Inhibitor of nuclear factor kappa-B kinase subunit beta (IKBKB) in Homo sapiens (entries 1 to 236 of 473)

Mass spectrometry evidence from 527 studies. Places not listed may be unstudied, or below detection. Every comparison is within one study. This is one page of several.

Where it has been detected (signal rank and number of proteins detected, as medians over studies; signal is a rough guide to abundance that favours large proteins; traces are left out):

tonsil — #540 of 5000 (1 study)
JJN-3 cells — #1400 of 8400 (1 study)
CD34+ bone marrow cells — #1100 of 4100 (1 study)
cytotrophoblast progenitor cells — #980 of 2900 (1 study)
memory T cells — #1400 of 5500 (1 study)
skin-derived mast cells — #1200 of 4100 (1 study)
BT-549 cells — #1600 of 7000 (3 studies, 1500 to 2300)
TIG-3 cells — #1600 of 6700 (1 study)
soleus muscle — #1500 of 5800 (1 study)
CD4+CCR6+ T cells — #1400 of 5000 (1 study)
MRC-5 cells — #1500 of 5900 (1 study)
KG-1 cells — #1500 of 6000 (1 study)
peripheral blood mononuclear cells — #1600 of 6100 (4 studies, 1200 to 2900)
HFFF-TERT fibroblasts (Homo sapiens with human cytomegalovirus) — #1600 of 5800 (1 study)
exocrine pancreas parenchyma — #1600 of 5900 (1 study)
GSC456 glioblastoma stem cells — #1800 of 7000 (1 study)
MRC-5 cells (Homo sapiens with Simian adenovirus Y25 with Severe acute respiratory syndrome coronavirus 2) — #1700 of 5900 (1 study)
CA1 region of hippocampus — #1600 of 5300 (1 study)
blood platelets — #1300 of 3700 (2 studies, 1300 to 1400)
cultured adipocytes — #1700 of 6000 (1 study)
MOLM-13 cells — #1700 of 5800 (3 studies, 1300 to 2900)
naive T cells — #1600 of 5400 (1 study)
iPSC-derived macrophages — #1900 of 7200 (2 studies, 1200 to 2600)
PL-21 cells — #1700 of 5700 (1 study)
renal proximal tubular epithelial cells (Homo sapiens with BK polyomavirus) — #2000 of 7500 (1 study)
RPE1 cells — #1600 of 5100 (2 studies, 1300 to 2000)
hippocampus — #1700 of 5300 (1 study)
bone marrow stromal stem cells — #1400 of 3700 (1 study)
MEL202 R625G-DEG cells — #2100 of 7900 (1 study)
THP-1 macrophages (Homo sapiens with Vaccinia virus) — #2000 of 7200 (1 study)
renal proximal tubular epithelial cells — #2000 of 7500 (1 study)
TEX cells — #2000 of 6800 (1 study)
OCI-Ly1 cells — #2100 of 7900 (1 study)
foreskin fibroblasts — #2000 of 7200 (1 study)
germinal vesicle oocytes — #1900 of 6000 (1 study)
monocyte-derived macrophages — #1900 of 5700 (5 studies, 1600 to 3000)
Ramos cells — #1900 of 5500 (4 studies, 580 to 3300)
dermal microvascular endothelial cells — #2000 of 6500 (1 study)
iPSC-derived microglia — #2000 of 6500 (3 studies, 1500 to 2800)
CD8+ CAR-T cells — #2000 of 6400 (1 study)
THP-1 cells (Homo sapiens with Semliki Forest virus) — #1800 of 4900 (1 study)
ML-2 cells — #2000 of 5800 (1 study)
OCI-AML2 cells — #1900 of 5200 (2 studies, 1800 to 2000)
EOL-1 cells — #2000 of 5900 (1 study)
AML blasts — #2000 of 5800 (2 studies, 1700 to 2300)
KBM-7 cells — #2300 of 7500 (1 study)
CD4+ CAR-T cells — #1900 of 5100 (1 study)
osteoblasts — #2300 of 7100 (1 study)
blood — #1600 of 3400 (1 study)
OCI-AML5 cells — #2100 of 5900 (1 study)
NCI-H929 cells — #2500 of 8500 (1 study)
HFF-1 cells (Homo sapiens with Monkeypox virus) — #1500 of 3000 (1 study)
pleura — #2000 of 5500 (1 study)
liver sinusoidal endothelial cells — #2300 of 6800 (1 study)
urothelial cells (Homo sapiens with BK polyomavirus) — #2400 of 7500 (1 study)
macrophages — #1700 of 3900 (1 study)
monocytes (Homo sapiens with Zika virus) — #1500 of 2800 (1 study)
CD34+ hematopoietic stem/progenitor cells — #2300 of 7000 (1 study)
femoral artery — #1700 of 3600 (1 study)
LM2 cells — #2400 of 7400 (1 study)
urothelial cells — #2500 of 7500 (1 study)
bone marrow mesenchymal stem cells — #2100 of 5500 (2 studies, 1700 to 2600)
iPSC-derived astrocytes — #2400 of 6900 (2 studies, 1300 to 3400)
HFFF2 cells — #2400 of 6700 (1 study)
platelets — #1700 of 3500 (4 studies, 1500 to 2000)
patient-derived tumoroids — #2400 of 6600 (1 study)
HL-60 cells — #2200 of 5800 (2 studies)
SUM159PT cells — #2300 of 6000 (4 studies, 2000 to 3700)
organotypic epidermis — #2400 of 6700 (1 study)
HEK293 Flp-In cells — #2700 of 8400 (1 study)
giant cell tumor of bone cells — #2500 of 7000 (1 study)
bronchoalveolar lavage fluid — #2000 of 4600 (1 study)
hepatic stellate cells — #2400 of 6400 (1 study)
chronic lymphocytic leukemia cells — #1800 of 3800 (3 studies, 1500 to 2600)
MV4-11 cells — #2400 of 6300 (6 studies, 1300 to 3300)
SKM-1 cells — #2300 of 6000 (1 study)
ME-1 cells — #2300 of 5800 (1 study)
LX-2 cells — #2600 of 7300 (2 studies, 1800 to 3300)
A549-hACE2 cells — #2500 of 6700 (1 study)
RCC4 cells — #2400 of 6300 (1 study)
ARPE-19 cells — #2400 of 6600 (2 studies, 1800 to 3100)
A549-hACE2 cells (Homo sapiens with Severe acute respiratory syndrome coronavirus 2) — #2500 of 6700 (1 study)
U1 cells (Homo sapiens with Human immunodeficiency virus 1) — #2400 of 6400 (1 study)
92-1 cells — #1700 of 2900 (1 study)
hTERT RPE-1 cells — #2600 of 7100 (3 studies, 1200 to 2800)
iPSC-derived neurons — #2400 of 6300 (2 studies, 930 to 4000)
honeycomb cyst airway — #1800 of 3500 (1 study)
RS4;11 cells — #2400 of 5800 (1 study)
2-cell embryo — #2400 of 6100 (1 study)
activated CD4+ T cells — #1800 of 3400 (1 study)
MDA-MB-231-LM2 cells — #2300 of 5600 (1 study)
HBEC3-KT cells — #2100 of 4600 (1 study)
T47D cells — #2300 of 5200 (6 studies, 1600 to 3800)
SIG-M5 cells — #2400 of 5800 (1 study)
OVCAR-8 cells — #2500 of 6300 (2 studies, 1900 to 3100)
THP-1 macrophages — #2200 of 4800 (6 studies, 1300 to 2600)
UM-UC-3 cells — #2300 of 5200 (1 study)
HFFF2 cells (Homo sapiens with Human betaherpesvirus 5) — #2600 of 6800 (1 study)
synovial membrane — #2700 of 7000 (1 study)
luminal progenitor cells — #2400 of 5800 (1 study)
HFFF-TERT fibroblasts — #2600 of 6900 (2 studies, 2000 to 3300)
craniopharyngioma — #2300 of 5300 (1 study)
RPTEC/TERT1 cells — #2000 of 4000 (1 study)
HFFF-TERT fibroblasts (Homo sapiens with Vaccinia virus) — #2700 of 6900 (2 studies, 2000 to 3400)
H441 cells — #2800 of 7700 (2 studies, 2300 to 3400)
blood neutrophils — #2000 of 4000 (7 studies, 1400 to 2300)
sputum — #1600 of 2600 (1 study)
monocytes — #1900 of 3400 (2 studies, 1400 to 2300)
monocyte-derived mature dendritic cells — #2000 of 3900 (1 study)
KG-1a cells — #2500 of 6000 (1 study)
1321N1 cells — #3400 of 11000 (1 study)
glioblastoma cells — #2800 of 7200 (3 studies, 2400 to 3000)
mobilized peripheral blood CD34+ cells — #3000 of 8300 (1 study)
epithelium overlying fibroblastic foci — #1600 of 2500 (1 study)
1BR3-hTERT cells — #2800 of 7400 (1 study)
THP-1 cells — #2500 of 5900 (12 studies, middle half 1500 to 3100)
induced regulatory T cells — #2000 of 3500 (1 study)
mesangial cells — #2800 of 6800 (1 study)
monocyte-derived mature dendritic cells (Homo sapiens with Human alphaherpesvirus 1) — #2100 of 3900 (1 study)
neutrophils — #1900 of 3200 (3 studies, 1800 to 2200)
breast tumor — #2300 of 4600 (5 studies, 1400 to 2600)
valve interstitial cells — #2900 of 7600 (1 study)
bone marrow plasma cells — #2600 of 5900 (1 study)
osteosarcoma cells — #2800 of 7100 (1 study)
pancreatic stroma — #2500 of 5300 (1 study)
MDA-MB-231 cells — #2700 of 6200 (17 studies, middle half 2300 to 3600)
mature monocyte-derived dendritic cells (Homo sapiens with human herpesvirus 1) — #2100 of 3800 (1 study)
colorectal tumor — #3000 of 8000 (2 studies, 2300 to 3800)
lung microvascular endothelial cells — #2300 of 4600 (1 study)
GAMG cells — #2800 of 7000 (2 studies, 2700 to 3000)
Ewing sarcoma cells — #2900 of 7300 (1 study)
A549 cells (Homo sapiens with Influenza A virus) — #3200 of 8600 (3 studies, 2000 to 3800)
Mono-Mac-6 cells — #2700 of 6000 (1 study)
melanoma — #3000 of 7400 (2 studies, 2000 to 4000)
Jurkat cells — #2900 of 6800 (11 studies, middle half 2600 to 4200)
A549 cells (Homo sapiens with Simian adenovirus Y25 with Severe acute respiratory syndrome coronavirus 2) — #2800 of 6400 (1 study)
HPAC cells — #2700 of 6100 (1 study)
adrenal gland — #2900 of 6900 (2 studies, 2300 to 3500)
mature monocyte-derived dendritic cells — #2100 of 3800 (1 study)
T cells — #2200 of 4000 (3 studies, 1700 to 2700)
kidney tubular epithelial cells — #3400 of 9200 (1 study)
cholangiocytes — #3000 of 7500 (1 study)
U-87 MG cells — #3100 of 7900 (2 studies, 3100 to 3200)
HFF-1 cells — #2400 of 4700 (4 studies, 1700 to 3500)
AML cells — #2700 of 5800 (4 studies, 2300 to 4300)
HFFF-TERT fibroblasts (Homo sapiens with Human betaherpesvirus 5) — #3000 of 7000 (2 studies, 2900 to 3100)
low-density neutrophils — #2000 of 3200 (1 study)
ALL-SIL cells — #2100 of 3300 (1 study)
intermediate monocytes — #2300 of 4100 (1 study)
T24 cells — #3200 of 7700 (2 studies, 3100 to 3300)
RKO cells — #2800 of 5900 (7 studies, 2200 to 3500)
A-498 cells — #3100 of 7400 (1 study)
skin organoid epidermis — #3100 of 7100 (1 study)
iPSC-derived cardiomyocytes — #3400 of 8800 (2 studies, 2500 to 4300)
endothelial colony forming cells — #3300 of 8300 (1 study)
MOLT-4 cells — #2700 of 5600 (2 studies, 2400 to 3100)
placenta barrier model — #3100 of 7000 (1 study)
monocyte-derived mature dendritic cells (Homo sapiens with Human alphaherpesvirus 2) — #2300 of 3900 (1 study)
sperm — #3000 of 6800 (2 studies, 2100 to 4000)
RC-K8 cells — #3300 of 7800 (1 study)
mesenchymal stem cells — #3100 of 6900 (2 studies, 2500 to 3700)
SeAx cells — #2200 of 3500 (1 study)
WM239A cells — #3100 of 7200 (1 study)
fibroblasts — #3200 of 7300 (3 studies, 2300 to 5100)
breast — #2600 of 5000 (2 studies, 1000 to 4200)
OCI-AML3 cells — #2700 of 5200 (2 studies)
Ewing sarcoma xenograft tumors (Homo sapiens with Mus musculus) — #2800 of 5600 (1 study)
HFF-1 cells (Homo sapiens with Human betaherpesvirus 5) — #2700 of 5100 (1 study)
leukemic stem/progenitor cells — #3300 of 7800 (1 study)
HCC1937 cells — #2400 of 4100 (1 study)
peripheral blood leukemia cells — #2800 of 5600 (3 studies, 2100 to 3400)
MCF10A cells — #3200 of 7300 (4 studies, 2100 to 4200)
PLB-985 cells — #2900 of 5900 (1 study)
MM.1S cells — #3100 of 6800 (5 studies, 1900 to 3900)
SK-MEL-28 cells — #3900 of 11000 (1 study)
MM6 cells — #2900 of 5900 (1 study)
embryoid bodies — #3200 of 7200 (1 study)
fibroblasts (Homo sapiens with Murine respirovirus) — #3200 of 7300 (1 study)
LPS141 cells — #3100 of 6600 (1 study)
skin — #2800 of 5200 (3 studies, 1800 to 3600)
kidney endothelial cells — #3500 of 8500 (1 study)
NALM-6 cells — #3400 of 8100 (1 study)
CD4+ T cells — #3400 of 7700 (2 studies, 2600 to 4200)
UPMD2 cells — #2200 of 3200 (1 study)
HUVEC — #3600 of 8500 (3 studies, 2800 to 3700)
pelvis bone marrow — #2900 of 5500 (1 study)
SKOV3-IP1 cells — #3100 of 6300 (1 study)
aortic endothelial cells — #3100 of 6100 (2 studies, 2100 to 4000)
HCCLM3 cells — #3000 of 5800 (1 study)
liver endothelial cells — #3600 of 8400 (1 study)
MNT-1 cells — #3000 of 5800 (2 studies, 1900 to 4000)
SK-BR-3 cells — #2900 of 5600 (1 study)
lung endothelial cells — #3600 of 8500 (1 study)
cultured breast cell line — #3300 of 6900 (1 study)
lymphoma cell lines — #3800 of 9100 (1 study)
SaOS-2 cells — #3300 of 7000 (1 study)
Kasumi-1 cells — #2800 of 5000 (2 studies, 2700 to 2900)
MCF7 and T47D cells — #3400 of 7400 (1 study)
vertebra bone marrow — #2900 of 5400 (1 study)
LS180 cells — #4100 of 11000 (1 study)
PNT1A cells — #2900 of 5300 (1 study)
SD-1 cells — #3000 of 5700 (1 study)
A1847 cells — #2600 of 4400 (1 study)
iPSC-derived astrocytes (Homo sapiens with JC polyomavirus) — #3500 of 7600 (1 study)
brain endothelial cells — #3700 of 8500 (1 study)
peripheral blood leukocytes — #2600 of 4100 (1 study)
SK-N-BE(2) cells — #3500 of 7600 (1 study)
D283 Med cells — #3900 of 9600 (1 study)
liver — #3100 of 6100 (3 studies, 3100 to 3300)
differentiated neural progenitor cells — #3100 of 5900 (1 study)
SK-HEP-1 cells — #2400 of 3600 (1 study)
NB1 cells — #3700 of 8300 (2 studies, 2800 to 4600)
K029A cells — #3300 of 6600 (1 study)
pancreatic stellate cells — #2600 of 4200 (1 study)
K562 cells — #3400 of 6900 (14 studies, middle half 2700 to 3600)
cardiac endothelial cells — #3800 of 8400 (1 study)
BJ-5ta cells — #3300 of 6400 (1 study)
keratinocytes — #2900 of 4900 (1 study)
OPM-2 cells — #3700 of 8100 (1 study)
neuroblastoma cells — #2500 of 3800 (1 study)
embryonic stem cells — #3700 of 8100 (4 studies, 2900 to 5300)
pelvis — #3100 of 5400 (1 study)
pancreatic tumor — #3800 of 8200 (2 studies, 3200 to 4400)
LP-1 cells — #3800 of 8100 (1 study)
induced neurons — #3700 of 8100 (2 studies, 2200 to 5300)
U937 cells — #3200 of 5800 (5 studies, 2500 to 3500)
fibroblasts (Homo sapiens with human cytomegalovirus) — #3400 of 6600 (1 study)
pancreas — #3300 of 6200 (1 study)
kidney tubulointerstitium — #3500 of 6800 (1 study)
brain microvascular endothelial cells — #3000 of 5100 (4 studies, 2500 to 4700)
AsPC-1 cells — #3400 of 6700 (1 study)
lung — #3900 of 8800 (3 studies, 3800 to 4000)
Flp-In 293 cells — #3700 of 7700 (1 study)
esophagus — #3200 of 5900 (2 studies, 3000 to 3500)
Mast97 cells — #3900 of 8700 (1 study)
thoracic aorta — #3500 of 6800 (1 study)